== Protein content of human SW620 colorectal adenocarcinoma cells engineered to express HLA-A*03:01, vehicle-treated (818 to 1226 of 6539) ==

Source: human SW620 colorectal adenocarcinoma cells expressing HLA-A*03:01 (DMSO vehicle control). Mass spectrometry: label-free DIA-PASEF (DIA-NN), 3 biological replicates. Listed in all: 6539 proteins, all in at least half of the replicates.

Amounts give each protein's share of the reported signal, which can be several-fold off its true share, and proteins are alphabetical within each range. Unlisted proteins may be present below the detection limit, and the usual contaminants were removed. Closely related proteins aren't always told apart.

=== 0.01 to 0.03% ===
Symbol	Accession	Protein name
ABCF1	Q8NE71	ATP-binding cassette sub-family F member 1
ACADM	P11310	Medium-chain specific acyl-CoA dehydrogenase, mitochondrial
ACAT2	Q9BWD1	Acetyl-CoA acetyltransferase, cytosolic
ACLY	P53396	ATP-citrate synthase
ACO2	Q99798	Aconitate hydratase, mitochondrial
ACSL4	O60488	Long-chain-fatty-acid--CoA ligase 4
ACTN2	P35609	Alpha-actinin-2
ADAR	P55265	Double-stranded RNA-specific adenosine deaminase
ADSL	P30566	Adenylosuccinate lyase
AFAP1L2	Q8N4X5	Actin filament-associated protein 1-like 2
AIP	O00170	AH receptor-interacting protein
AK1	P00568	Adenylate kinase isoenzyme 1
AKR1C3	P42330	Aldo-keto reductase family 1 member C3
AKR7A2	O43488	Aflatoxin B1 aldehyde reductase member 2
ALDH7A1	P49419	Alpha-aminoadipic semialdehyde dehydrogenase
ANP32E	Q9BTT0	Acidic leucine-rich nuclear phosphoprotein 32 family member E
AP1G1	O43747	AP-1 complex subunit gamma-1
AP1M1	Q9BXS5	AP-1 complex subunit mu-1
AP2S1	P53680	AP-2 complex subunit sigma
APMAP	Q9HDC9	Adipocyte plasma membrane-associated protein
APOO	Q9BUR5	MICOS complex subunit MIC26
ARF6	P62330	ADP-ribosylation factor 6
ARGLU1	Q9NWB6	Arginine and glutamate-rich protein 1
ARL1	P40616	ADP-ribosylation factor-like protein 1
ARL3	P36405	ADP-ribosylation factor-like protein 3
ARPC1B	O15143	Actin-related protein 2/3 complex subunit 1B
ARPC3	O15145	Actin-related protein 2/3 complex subunit 3
ARPC5L	Q9BPX5	Actin-related protein 2/3 complex subunit 5-like protein
ASS1	P00966	Argininosuccinate synthase
ATP1B3	P54709	Sodium/potassium-transporting ATPase subunit beta-3
ATP5F1D	P30049	ATP synthase F(1) complex subunit delta, mitochondrial
ATP5F1E/ATP5F1EP2	P56381	ATP synthase F(1) complex subunit epsilon, mitochondrial
ATP5IF1	Q9UII2	ATPase inhibitor, mitochondrial
ATP5MG	O75964	ATP synthase F(0) complex subunit g, mitochondrial
ATP5PB	P24539	ATP synthase peripheral stalk subunit b, mitochondrial
ATP6V1G1	O75348	V-type proton ATPase subunit G 1
BAG2	O95816	BAG family molecular chaperone regulator 2
BAG6	P46379	Large proline-rich protein BAG6
BAX	Q07812	Apoptosis regulator BAX
BCAP31	P51572	B-cell receptor-associated protein 31
BCAS2	O75934	Pre-mRNA-splicing factor SPF27
BCLAF1	Q9NYF8	Bcl-2-associated transcription factor 1
BRIX1	Q8TDN6	Ribosome biogenesis protein BRX1 homolog
BZW1	Q7L1Q6	eIF5-mimic protein 2
C11orf98	E9PRG8	Uncharacterized protein C11orf98
CALU	O43852	Calumenin
CAPN1	P07384	Calpain-1 catalytic subunit
CAPN2	P17655	Calpain-2 catalytic subunit
CAPNS1	P04632	Calpain small subunit 1
CARHSP1	Q9Y2V2	Calcium-regulated heat-stable protein 1
CARS1	P49589	Cysteine--tRNA ligase, cytoplasmic
CCAR1	Q8IX12	Cell division cycle and apoptosis regulator protein 1
CCAR2	Q8N163	Cell cycle and apoptosis regulator protein 2
CD2AP	Q9Y5K6	CD2-associated protein
CDC37	Q16543	Hsp90 co-chaperone Cdc37
CDC5L	Q99459	Cell division cycle 5-like protein
CDK6	Q00534	Cyclin-dependent kinase 6
CDV3	Q9UKY7	Protein CDV3 homolog
CFDP1	Q9UEE9	Craniofacial development protein 1
CHCHD2	Q9Y6H1	Coiled-coil-helix-coiled-coil-helix domain-containing protein 2
CHCHD3	Q9NX63	MICOS complex subunit MIC19
CHD4	Q14839	Chromodomain-helicase-DNA-binding protein 4
CHID1	Q9BWS9	Chitinase domain-containing protein 1
CHMP4B	Q9H444	Charged multivesicular body protein 4b
CISD1	Q9NZ45	CDGSH iron-sulfur domain-containing protein 1
CKMT1A	P12532	Creatine kinase U-type, mitochondrial
CMPK1	P30085	UMP-CMP kinase
CNDP2	Q96KP4	Cytosolic non-specific dipeptidase
CNN2	Q99439	Calponin-2
COPB2	P35606	Coatomer subunit beta'
COPG1	Q9Y678	Coatomer subunit gamma-1
COPZ1	P61923	Coatomer subunit zeta-1
COTL1	Q14019	Coactosin-like protein
CPNE1	Q99829	Copine-1
CPSF1	Q10570	Cleavage and polyadenylation specificity factor subunit 1
CPSF6	Q16630	Cleavage and polyadenylation specificity factor subunit 6
CRKL	P46109	Crk-like protein
CRYZ	Q08257	Quinone oxidoreductase
CSDE1	O75534	Cold shock domain-containing protein E1
CSNK2A1	P68400	Casein kinase II subunit alpha
CSNK2B	P67870	Casein kinase II subunit beta
CSTB	P04080	Cystatin-B
CTBP2	P56545	C-terminal-binding protein 2
CTDSPL2	Q05D32	CTD small phosphatase-like protein 2
CTNNA1	P35221	Catenin alpha-1
CTNNBL1	Q8WYA6	Beta-catenin-like protein 1
CTNND1	O60716	Catenin delta-1
CTPS1	P17812	CTP synthase 1
CTPS2	Q9NRF8	CTP synthase 2
CTSZ	Q9UBR2	Cathepsin Z
CYB5R3	P00387	NADH-cytochrome b5 reductase 3
DAP3	P51398	Small ribosomal subunit protein mS29
DAZAP1	Q96EP5	DAZ-associated protein 1
DBN1	Q16643	Drebrin
DDT	P30046	D-dopachrome decarboxylase
DDX18	Q9NVP1	ATP-dependent RNA helicase DDX18
DDX23	Q9BUQ8	Probable ATP-dependent RNA helicase DDX23
DDX39A	O00148	ATP-dependent RNA helicase DDX39A
DDX42	Q86XP3	ATP-dependent RNA helicase DDX42
DDX46	Q7L014	Probable ATP-dependent RNA helicase DDX46
DECR1	Q16698	2,4-dienoyl-CoA reductase [(3E)-enoyl-CoA-producing], mitochondrial
DHCR7	Q9UBM7	7-dehydrocholesterol reductase
DHX16	O60231	Pre-mRNA-splicing factor ATP-dependent RNA helicase DHX16
DKC1	O60832	H/ACA ribonucleoprotein complex subunit DKC1
DNAJA2	O60884	DnaJ homolog subfamily A member 2
DNAJB1	P25685	DnaJ homolog subfamily B member 1
DNAJB11	Q9UBS4	DnaJ homolog subfamily B member 11
DNAJC3	Q13217	DnaJ homolog subfamily C member 3
DNAJC8	O75937	DnaJ homolog subfamily C member 8
DNAJC9	Q8WXX5	DnaJ homolog subfamily C member 9
DNM1L	O00429	Dynamin-1-like protein
DNM2	P50570	Dynamin-2
DNMT1	P26358	DNA (cytosine-5)-methyltransferase 1
DPP3	Q9NY33	Dipeptidyl peptidase 3
DTYMK	P23919	Thymidylate kinase
DYNC1I2	Q13409	Cytoplasmic dynein 1 intermediate chain 2
DYNLL1	P63167	Dynein light chain 1, cytoplasmic
EBNA1BP2	Q99848	Probable rRNA-processing protein EBP2
ECH1	Q13011	Delta(3,5)-Delta(2,4)-dienoyl-CoA isomerase, mitochondrial
ECI1	P42126	Enoyl-CoA delta isomerase 1, mitochondrial
EDC4	Q6P2E9	Enhancer of mRNA-decapping protein 4
EDF1	O60869	Endothelial differentiation-related factor 1
EEF1E1	O43324	Eukaryotic translation elongation factor 1 epsilon-1
EFHD2	Q96C19	EF-hand domain-containing protein D2
EIF1	P41567	Eukaryotic translation initiation factor 1
EIF3H	O15372	Eukaryotic translation initiation factor 3 subunit H
EIF4E	P06730	Eukaryotic translation initiation factor 4E
EIF4G2	P78344	Eukaryotic translation initiation factor 4 gamma 2
EIF5	P55010	Eukaryotic translation initiation factor 5
EIF5B	O60841	Eukaryotic translation initiation factor 5B
ELOB	Q15370	Elongin-B
EMG1	Q92979	Ribosomal RNA small subunit methyltransferase NEP1
EML4	Q9HC35	Echinoderm microtubule-associated protein-like 4
EML6	Q6ZMW3	Echinoderm microtubule-associated protein-like 6
EPCAM	P16422	Epithelial cell adhesion molecule
EPHA2	P29317	Ephrin type-A receptor 2
ERGIC3	Q9Y282	Endoplasmic reticulum-Golgi intermediate compartment protein 3
ERO1A	Q96HE7	ERO1-like protein alpha
ERP44	Q9BS26	Endoplasmic reticulum resident protein 44
ESYT1	Q9BSJ8	Extended synaptotagmin-1
FADD	Q13158	FAS-associated death domain protein
FAM3C	Q92520	Protein FAM3C
FAM50A	Q14320	Protein FAM50A
FAM98B	Q52LJ0	Protein FAM98B
FDPS	P14324	Farnesyl pyrophosphate synthase
FKBP2	P26885	Peptidyl-prolyl cis-trans isomerase FKBP2
FKBP9	O95302	Peptidyl-prolyl cis-trans isomerase FKBP9
FLNB	O75369	Filamin-B
GABARAPL2	P60520	Gamma-aminobutyric acid receptor-associated protein-like 2
GAR1	Q9NY12	H/ACA ribonucleoprotein complex subunit 1
GATD3	P0DPI2	Glutamine amidotransferase-like class 1 domain-containing protein 3, mitochondrial
GDI1	P31150	Rab GDP dissociation inhibitor alpha
GFM1	Q96RP9	Elongation factor G, mitochondrial
GFPT1	Q06210	Glutamine--fructose-6-phosphate aminotransferase [isomerizing] 1
GGCT	O75223	Gamma-glutamylcyclotransferase
GGH	Q92820	Gamma-glutamyl hydrolase
GLO1	Q04760	Lactoylglutathione lyase
GNAI3	P08754	Guanine nucleotide-binding protein G(i) subunit alpha-3
GNL3	Q9BVP2	Guanine nucleotide-binding protein-like 3
GNPNAT1	Q96EK6	Glucosamine 6-phosphate N-acetyltransferase
GOT1	P17174	Aspartate aminotransferase, cytoplasmic
GPN3	Q9UHW5	GPN-loop GTPase 3
GPT2	Q8TD30	Alanine aminotransferase 2
GRB2	P62993	Growth factor receptor-bound protein 2
GRPEL1	Q9HAV7	GrpE protein homolog 1, mitochondrial
GSTK1	Q9Y2Q3	Glutathione S-transferase kappa 1
GTF2F2	P13984	General transcription factor IIF subunit 2
GTF2I	P78347	General transcription factor II-I
GTPBP4	Q9BZE4	GTP-binding protein 4
HACD3	Q9P035	Very-long-chain (3R)-3-hydroxyacyl-CoA dehydratase 3
HADH	Q16836	Hydroxyacyl-coenzyme A dehydrogenase, mitochondrial
HARS1	P12081	Histidine--tRNA ligase, cytoplasmic
HBS1L	Q9Y450	HBS1-like protein
HDAC4	P56524	Histone deacetylase 4
HEATR1	Q9H583	HEAT repeat-containing protein 1
HK2	P52789	Hexokinase-2
HLA-C	P10321	HLA class I histocompatibility antigen, C alpha chain
HM13	Q8TCT9	Signal peptide peptidase
HNRNPH2	P55795	Heterogeneous nuclear ribonucleoprotein H2
HNRNPUL1	Q9BUJ2	Heterogeneous nuclear ribonucleoprotein U-like protein 1
HUWE1	Q7Z6Z7	E3 ubiquitin-protein ligase HUWE1
IDE	P14735	Insulin-degrading enzyme
IDH1	O75874	Isocitrate dehydrogenase [NADP] cytoplasmic
IDH3A	P50213	Isocitrate dehydrogenase [NAD] subunit alpha, mitochondrial
IMPA1	P29218	Inositol monophosphatase 1
IPO4	Q8TEX9	Importin-4
IQGAP1	P46940	Ras GTPase-activating-like protein IQGAP1
ITPR2	Q14571	Inositol 1,4,5-trisphosphate-gated calcium channel ITPR2
JPT1	Q9UK76	Jupiter microtubule associated homolog 1
KDSR	Q06136	3-ketodihydrosphingosine reductase
KPNA3	O00505	Importin subunit alpha-4
LAD1	O00515	Ladinin-1
LARS1	Q9P2J5	Leucine--tRNA ligase, cytoplasmic
LONP1	P36776	Lon protease homolog, mitochondrial
LRRC40	Q9H9A6	Leucine-rich repeat-containing protein 40
LSM2	Q9Y333	U6 snRNA-associated Sm-like protein LSm2
LTV1	Q96GA3	Protein LTV1 homolog
LYPLA1	O75608	Acyl-protein thioesterase 1
MAP1LC3B2/MAP1LC3B	A6NCE7	Microtubule-associated protein 1 light chain 3 beta 2
MARS1	P56192	Methionine--tRNA ligase, cytoplasmic
MCM6	Q14566	DNA replication licensing factor MCM6
MGST1	P10620	Microsomal glutathione S-transferase 1
MGST3	O14880	Glutathione S-transferase 3, mitochondrial
MKI67	P46013	Proliferation marker protein Ki-67
MOB1B/MOB1A	Q7L9L4	MOB kinase activator 1B
MPDU1	O75352	Mannose-P-dolichol utilization defect 1 protein
MRPL44	Q9H9J2	Large ribosomal subunit protein mL44
MRPL58	Q14197	Large ribosomal subunit protein mL62
MRPS22	P82650	Small ribosomal subunit protein mS22
MRPS23	Q9Y3D9	Small ribosomal subunit protein mS23
MRTO4	Q9UKD2	mRNA turnover protein 4 homolog
MT-ATP6	P00846	ATP synthase F(0) complex subunit a
MTAP	Q13126	S-methyl-5'-thioadenosine phosphorylase
MTDH	Q86UE4	Protein LYRIC
MTHFD2	P13995	Bifunctional methylenetetrahydrofolate dehydrogenase/cyclohydrolase, mitochondrial
MYBBP1A	Q9BQG0	Myb-binding protein 1A
MYDGF	Q969H8	Myeloid-derived growth factor
MYG1	Q9HB07	MYG1 exonuclease
MYH10	P35580	Myosin-10
MYO1B	O43795	Unconventional myosin-Ib
MYO6	Q9UM54	Unconventional myosin-VI
MYOF	Q9NZM1	Myoferlin
NAA10	P41227	N-alpha-acetyltransferase 10
NANS	Q9NR45	N-acetylneuraminate-9-phosphate synthase
NARS1	O43776	Asparagine--tRNA ligase, cytoplasmic
NCAPG	Q9BPX3	Condensin complex subunit 3
NCBP1	Q09161	Nuclear cap-binding protein subunit 1
NCEH1	Q6PIU2	Neutral cholesterol ester hydrolase 1
NDUFA10	O95299	NADH dehydrogenase [ubiquinone] 1 alpha subcomplex subunit 10, mitochondrial
NDUFA8	P51970	NADH dehydrogenase [ubiquinone] 1 alpha subcomplex subunit 8
NDUFA9	Q16795	NADH dehydrogenase [ubiquinone] 1 alpha subcomplex subunit 9, mitochondrial
NDUFB4	O95168	NADH dehydrogenase [ubiquinone] 1 beta subcomplex subunit 4
NDUFS3	O75489	NADH dehydrogenase [ubiquinone] iron-sulfur protein 3, mitochondrial
NDUFV1	P49821	NADH dehydrogenase [ubiquinone] flavoprotein 1, mitochondrial
NHERF1	O14745	Na(+)/H(+) exchange regulatory cofactor NHE-RF1
NHP2	Q9NX24	H/ACA ribonucleoprotein complex subunit 2
NKD1	Q969G9	Protein naked cuticle homolog 1
NSFL1C	Q9UNZ2	NSFL1 cofactor p47
NUCKS1	Q9H1E3	Nuclear ubiquitous casein and cyclin-dependent kinase substrate 1
NUDT4B	A0A024RBG1	Diphosphoinositol polyphosphate phosphohydrolase NUDT4B
NUDT5	Q9UKK9	ADP-sugar pyrophosphatase
NUP210	Q8TEM1	Nuclear pore membrane glycoprotein 210
NUP93	Q8N1F7	Nuclear pore complex protein Nup93
OGFOD1	Q8N543	Prolyl 3-hydroxylase OGFOD1
OXCT1	P55809	Succinyl-CoA:3-ketoacid coenzyme A transferase 1, mitochondrial
PAFAH1B1	P43034	Platelet-activating factor acetylhydrolase IB subunit beta
PAIP1	Q9H074	Polyadenylate-binding protein-interacting protein 1
PAK1	Q13153	Serine/threonine-protein kinase PAK 1
PCK2	Q16822	Phosphoenolpyruvate carboxykinase [GTP], mitochondrial
PCNP	Q8WW12	PEST proteolytic signal-containing nuclear protein
PDCD10	Q9BUL8	Programmed cell death protein 10
PDHB	P11177	Pyruvate dehydrogenase E1 component subunit beta, mitochondrial
PDHX	O00330	Pyruvate dehydrogenase protein X component, mitochondrial
PES1	O00541	Pescadillo homolog
PFAS	O15067	Phosphoribosylformylglycinamidine synthase
PFDN2	Q9UHV9	Prefoldin subunit 2
PFN2	P35080	Profilin-2
PGAM5	Q96HS1	Serine/threonine-protein phosphatase PGAM5, mitochondrial
PHF6	Q8IWS0	PHD finger protein 6
PIK3C2A	O00443	Phosphatidylinositol 4-phosphate 3-kinase C2 domain-containing subunit alpha
PIN4	Q9Y237	Peptidyl-prolyl cis-trans isomerase NIMA-interacting 4
PLCB3	Q01970	1-phosphatidylinositol 4,5-bisphosphate phosphodiesterase beta-3
PLCH1	Q4KWH8	1-phosphatidylinositol 4,5-bisphosphate phosphodiesterase eta-1
PMPCB	O75439	Mitochondrial-processing peptidase subunit beta
PPIH	O43447	Peptidyl-prolyl cis-trans isomerase H
PPME1	Q9Y570	Protein phosphatase methylesterase 1
PPP1R7	Q15435	Protein phosphatase 1 regulatory subunit 7
PPP6C	O00743	Serine/threonine-protein phosphatase 6 catalytic subunit
PPT1	P50897	Palmitoyl-protein thioesterase 1
PQBP1	O60828	Polyglutamine-binding protein 1
PRKAR1A	P10644	cAMP-dependent protein kinase type I-alpha regulatory subunit
PRPF40A	O75400	Pre-mRNA-processing factor 40 homolog A
PRPF6	O94906	Pre-mRNA-processing factor 6
PSIP1	O75475	PC4 and SFRS1-interacting protein
PSMD1	Q99460	26S proteasome non-ATPase regulatory subunit 1
PSMD12	O00232	26S proteasome non-ATPase regulatory subunit 12
PSMD4	P55036	26S proteasome non-ATPase regulatory subunit 4
PSME2	Q9UL46	Proteasome activator complex subunit 2
PSMG1	O95456	Proteasome assembly chaperone 1
PSPC1	Q8WXF1	Paraspeckle component 1
PTPA	Q15257	Serine/threonine-protein phosphatase 2A activator
PTPN11	Q06124	Tyrosine-protein phosphatase non-receptor type 11
PTPN6	P29350	Tyrosine-protein phosphatase non-receptor type 6
PUF60	Q9UHX1	Poly(U)-binding-splicing factor PUF60
PYCR2	Q96C36	Pyrroline-5-carboxylate reductase 2
QARS1	P47897	Glutamine--tRNA ligase
QDPR	P09417	Dihydropteridine reductase
QSOX2	Q6ZRP7	Sulfhydryl oxidase 2
RAB1B	Q9H0U4	Ras-related protein Rab-1B
RAB2A	P61019	Ras-related protein Rab-2A
RAB35	Q15286	Ras-related protein Rab-35
RAB5C	P51148	Ras-related protein Rab-5C
RAB8A	P61006	Ras-related protein Rab-8A
RAE1	P78406	mRNA export factor RAE1
RALA	P11233	Ras-related protein Ral-A
RALB	P11234	Ras-related protein Ral-B
RARS1	P54136	Arginine--tRNA ligase, cytoplasmic
RBBP4	Q09028	Histone-binding protein RBBP4
RBM3	P98179	RNA-binding protein 3
RBM4B	Q9BQ04	RNA-binding protein 4B
RHOG	P84095	Rho-related GTP-binding protein RhoG
RIPK1	Q13546	Receptor-interacting serine/threonine-protein kinase 1
RNH1	P13489	Ribonuclease inhibitor
RNPS1	Q15287	RNA-binding protein with serine-rich domain 1
ROMO1	P60602	Reactive oxygen species modulator 1
RPA1	P27694	Replication protein A 70 kDa DNA-binding subunit
RPA3	P35244	Replication protein A 14 kDa subunit
RPIA	P49247	Ribose-5-phosphate isomerase
RPL39/RPL39P5	P62891	Large ribosomal subunit protein eL39
RPL7L1	Q6DKI1	Ribosomal protein uL30-like
RPRD1B	Q9NQG5	Regulation of nuclear pre-mRNA domain-containing protein 1B
RPS29	P62273	Small ribosomal subunit protein uS14
RRM1	P23921	Ribonucleoside-diphosphate reductase large subunit
RTCB	Q9Y3I0	RNA-splicing ligase RtcB homolog
SACM1L	Q9NTJ5	Phosphatidylinositol-3-phosphatase SAC1
SAFB	Q15424	Scaffold attachment factor B1
SAFB2	Q14151	Scaffold attachment factor B2
SAMM50	Q9Y512	Sorting and assembly machinery component 50 homolog
SCP2	P22307	Sterol carrier protein 2
SEC11A	P67812	Signal peptidase complex catalytic subunit SEC11A
SEC22B	O75396	Vesicle-trafficking protein SEC22b
SEC61A1	P61619	Protein transport protein Sec61 subunit alpha isoform 1
SEPTIN2	Q15019	Septin-2
SERPINB6	P35237	Serpin B6
SF3A2	Q15428	Splicing factor 3A subunit 2
SF3A3	Q12874	Splicing factor 3A subunit 3
SF3B2	Q13435	Splicing factor 3B subunit 2
SFXN1	Q9H9B4	Sideroflexin-1
SLC25A11	Q02978	Mitochondrial 2-oxoglutarate/malate carrier protein
SLC25A12	O75746	Electrogenic aspartate/glutamate antiporter SLC25A12, mitochondrial
SLC25A13	Q9UJS0	Electrogenic aspartate/glutamate antiporter SLC25A13, mitochondrial
SLC25A4	P12235	ADP/ATP translocase 1
SLC38A2	Q96QD8	Sodium-coupled neutral amino acid symporter 2
SLC38A5	Q8WUX1	Sodium-coupled neutral amino acid transporter 5
SLC4A2	P04920	Anion exchange protein 2
SLC7A5	Q01650	Large neutral amino acids transporter small subunit 1
SMARCA5	O60264	SWI/SNF-related matrix-associated actin-dependent regulator of chromatin subfamily A member 5
SMC1A	Q14683	Structural maintenance of chromosomes protein 1A
SMC4	Q9NTJ3	Structural maintenance of chromosomes protein 4
SNRPC	P09234	U1 small nuclear ribonucleoprotein C
SPCS2	Q15005	Signal peptidase complex subunit 2
SRRT	Q9BXP5	Serrate RNA effector molecule homolog
SRSF5	Q13243	Serine/arginine-rich splicing factor 5
SSR3	Q9UNL2	Translocon-associated protein subunit gamma
SSR4	P51571	Translocon-associated protein subunit delta
STAU1	O95793	Double-stranded RNA-binding protein Staufen homolog 1
STOML2	Q9UJZ1	Stomatin-like protein 2, mitochondrial
STT3A	P46977	Dolichyl-diphosphooligosaccharide--protein glycosyltransferase subunit STT3A
STX17	P56962	Syntaxin-17
SUCLG1	P53597	Succinate--CoA ligase [ADP/GDP-forming] subunit alpha, mitochondrial
SUMO1	P63165	Small ubiquitin-related modifier 1
SURF4	O15260	Surfeit locus protein 4
SYNGR2	O43760	Synaptogyrin-2
TBCA	O75347	Tubulin-specific chaperone A
TCOF1	Q13428	Treacle protein
TES	Q9UGI8	Testin
THRAP3	Q9Y2W1	Thyroid hormone receptor-associated protein 3
THYN1	Q9P016	Thymocyte nuclear protein 1
TIAL1	Q01085	Nucleolysin TIAR
TIMM44	O43615	Mitochondrial import inner membrane translocase subunit TIM44
TLE3	Q04726	Transducin-like enhancer protein 3
TMCO1	Q9UM00	Calcium load-activated calcium channel
TMED4	Q7Z7H5	Transmembrane emp24 domain-containing protein 4
TMED9	Q9BVK6	Transmembrane emp24 domain-containing protein 9
TNS3	Q68CZ2	Tensin-3
TOMM20	Q15388	Mitochondrial import receptor subunit TOM20 homolog
TPP2	P29144	Tripeptidyl-peptidase 2
TPR	P12270	Nucleoprotein TPR
TRA2A	Q13595	Transformer-2 protein homolog alpha
TRMT10C	Q7L0Y3	tRNA methyltransferase 10 homolog C
TSN	Q15631	Translin
TSPO	P30536	Translocator protein
TSR1	Q2NL82	Pre-rRNA-processing protein TSR1 homolog
TST	Q16762	Thiosulfate sulfurtransferase
TTLL12	Q14166	Tubulin--tyrosine ligase-like protein 12
TUBB2A	Q13885	Tubulin beta-2A chain
TUBGCP2	Q9BSJ2	Gamma-tubulin complex component 2
TXNDC12	O95881	Thioredoxin domain-containing protein 12
UBE2E1	P51965	Ubiquitin-conjugating enzyme E2 E1
UBE2K	P61086	Ubiquitin-conjugating enzyme E2 K
UBE2M	P61081	NEDD8-conjugating enzyme Ubc12
UBXN1	Q04323	UBX domain-containing protein 1
UCHL3	P15374	Ubiquitin carboxyl-terminal hydrolase isozyme L3
UFM1	P61960	Ubiquitin-fold modifier 1
UGDH	O60701	UDP-glucose 6-dehydrogenase
UGP2	Q16851	UTP--glucose-1-phosphate uridylyltransferase
UPF1	Q92900	Regulator of nonsense transcripts 1
UQCRFS1	P47985	Cytochrome b-c1 complex subunit Rieske, mitochondrial
USP10	Q14694	Ubiquitin carboxyl-terminal hydrolase 10
USP14	P54578	Ubiquitin carboxyl-terminal hydrolase 14
USP7	Q93009	Ubiquitin carboxyl-terminal hydrolase 7
UTP4	Q969X6	U3 small nucleolar RNA-associated protein 4 homolog
VAPA	Q9P0L0	Vesicle-associated membrane protein-associated protein A
VARS1	P26640	Valine--tRNA ligase
VASP	P50552	Vasodilator-stimulated phosphoprotein
VAT1	Q99536	Synaptic vesicle membrane protein VAT-1 homolog
VBP1	P61758	Prefoldin subunit 3
VCL	P18206	Vinculin
VPS26A	O75436	Vacuolar protein sorting-associated protein 26A
WDR12	Q9GZL7	Ribosome biogenesis protein WDR12
WDR43	Q15061	WD repeat-containing protein 43
WDR77	Q9BQA1	Methylosome protein WDR77
WDR82	Q6UXN9	WD repeat-containing protein 82
WNK1	Q9H4A3	Serine/threonine-protein kinase WNK1
YBX3	P16989	Y-box-binding protein 3
YKT6	O15498	Synaptobrevin homolog YKT6
YME1L1	Q96TA2	ATP-dependent zinc metalloprotease YME1L1
YTHDF2	Q9Y5A9	YTH domain-containing family protein 2
ZC3HAV1	Q7Z2W4	Zinc finger CCCH-type antiviral protein 1